At3g04200 – Germin-like protein subfamily 1 member 6 in Arabidopsis thaliana

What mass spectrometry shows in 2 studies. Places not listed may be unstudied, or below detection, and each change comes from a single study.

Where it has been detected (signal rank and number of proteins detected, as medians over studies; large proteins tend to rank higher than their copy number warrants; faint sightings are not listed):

* seed [no. 3600 of 7800 (1 study)]

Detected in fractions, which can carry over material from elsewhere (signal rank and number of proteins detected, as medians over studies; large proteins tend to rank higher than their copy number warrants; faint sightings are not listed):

* seed, polysomes [no. 210 of 6400 (1 study)]
* seed, monosomes [no. 1700 of 6300 (1 study)]

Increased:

* Cvi-0 vs Col-0, freshly harvested seeds, monosomal fraction [seeds of Arabidopsis thaliana accession Cvi-0 vs seeds of Arabidopsis thaliana accession Col-0]: 6.1x (n=3)
* Cvi-0 vs Col-0, imbibed seeds, monosomal fraction [seeds of Arabidopsis thaliana accession Cvi-0 vs seeds of Arabidopsis thaliana accession Col-0]: 120x (n=3)
* Cvi-0 vs Col-0, imbibed seeds, polysomal fraction [seeds of Arabidopsis thaliana accession Cvi-0 vs seeds of Arabidopsis thaliana accession Col-0]: 160x (n=3)

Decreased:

* imbibed (48 h) vs after-ripened seeds, monosomal fraction [seeds of Arabidopsis thaliana accession Col-0]: 3x (n=3)
* imbibed (48 h) vs freshly harvested seeds, polysomal fraction [seeds of Arabidopsis thaliana accession Col-0]: 6.7x (n=3)